**Saccharomyces cerevisiae Protein ICE2 (ICE2) [P40499]**

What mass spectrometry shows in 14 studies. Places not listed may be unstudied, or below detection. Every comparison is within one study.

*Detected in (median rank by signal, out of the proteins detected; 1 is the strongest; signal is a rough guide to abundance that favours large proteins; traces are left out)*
- meiotic cells [no. 1800 of 2600 (1 study)]
- cultured cells [no. 2400 of 3800 (11 studies, middle half 2100 to 2700)]

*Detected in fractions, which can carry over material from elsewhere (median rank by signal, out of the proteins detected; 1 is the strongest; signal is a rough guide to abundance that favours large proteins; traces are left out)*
- cultured cells, 6,000 g pellet [no. 1100 of 4000 (1 study)]

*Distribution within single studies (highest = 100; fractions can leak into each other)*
- fractions of cultured cells: ER membranes, Rtn1 immunoisolation 100, carbonate-washed membranes 19, crude membranes 9, whole 3
- fractions of cultured cells: 6,000 g pellet 100, 3,000 g pellet 68, 1,000 g pellet 64, 12,000 g pellet 37, down to 24,000 g pellet 10

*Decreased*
- Saccharomyces cerevisiae chemostat cultures at dilution rate 0.2 per hour; nitrogen limitation (C/N 30) vs carbon limitation: 1.4-fold (n=2)
- Saccharomyces cerevisiae chemostat cultures at dilution rate 0.2 per hour; nitrogen limitation (C/N 50) vs carbon limitation: 1.6-fold (n=2)

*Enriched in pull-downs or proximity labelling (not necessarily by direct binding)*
- anti-ALFA pull-downs from Saccharomyces cerevisiae cells; ALFA-tagged Lcb1 pull-down vs untagged control pull-down: 2.4-fold (n=3)
- anti-ALFA pull-downs from Saccharomyces cerevisiae cells; ALFA-tagged Lcb1 lacking transmembrane helix 1 pull-down vs untagged control pull-down: 3-fold (n=3)

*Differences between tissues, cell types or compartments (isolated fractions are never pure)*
- Saccharomyces cerevisiae cells expressing Elo3 bait grown in SCD complete medium; Elo3-isolated ER membranes vs whole cell lysate: 19-fold higher (n=3)
- Saccharomyces cerevisiae cells expressing Rtn1 bait grown in SCD complete medium; Rtn1-isolated ER membranes vs whole cell lysate: 14-fold higher (n=3)